Serine/threonine-protein kinase SMG1 (smg1) in Danio rerio

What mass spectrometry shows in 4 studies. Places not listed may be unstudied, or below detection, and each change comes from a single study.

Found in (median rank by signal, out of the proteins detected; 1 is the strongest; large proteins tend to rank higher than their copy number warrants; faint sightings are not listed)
  PAC2 cells — no. 1000 of 6400 (1 study)
  retina — no. 930 of 1300 (1 study)
  embryo — no. 3400 of 7700 (1 study)
  sperm — no. 3300 of 4700 (1 study)